# At3g03140 (Tudor/PWWP/MBT superfamily protein), Arabidopsis thaliana

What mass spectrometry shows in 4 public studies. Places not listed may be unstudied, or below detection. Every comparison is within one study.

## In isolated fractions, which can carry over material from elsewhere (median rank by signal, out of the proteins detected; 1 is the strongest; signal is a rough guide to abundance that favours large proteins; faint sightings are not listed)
- cultured cells, clathrin-coated vesicles | no. 570 of 3400 (1 study)

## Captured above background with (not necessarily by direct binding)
- GBPL3-TurboID-3HA pull-down vs wild-type control pull-down, in streptavidin pull-downs from biotin-treated 7-day-old Arabidopsis thaliana seedlings: quantified only in GBPL3 bait (n=2)
- VRN1-FLAG line #37 IP vs IP in wild type without the transgene, in anti-FLAG immunoprecipitates from crosslinked nuclei of Arabidopsis thaliana seedlings: 11x (n=2)
- CHR4 pull-down vs YFP alone, in GFP-trap pull-downs from nuclei of Arabidopsis thaliana shoot tissue: 37x (n=3)